## Uncharacterized protein FLJ45252 (FLJ45252), Homo sapiens

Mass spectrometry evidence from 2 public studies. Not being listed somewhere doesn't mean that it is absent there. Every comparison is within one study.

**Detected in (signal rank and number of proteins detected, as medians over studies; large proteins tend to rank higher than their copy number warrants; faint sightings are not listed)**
- HFFF-TERT fibroblasts (Homo sapiens with Vaccinia virus) — no. 2600 of 6900 (2 studies, 2100 to 3000)
- HFFF-TERT fibroblasts — no. 2600 of 6900 (2 studies, 2100 to 3000)
- THP-1 macrophages — no. 3700 of 7100 (1 study)
- THP-1 macrophages (Homo sapiens with Vaccinia virus) — no. 3900 of 7200 (1 study)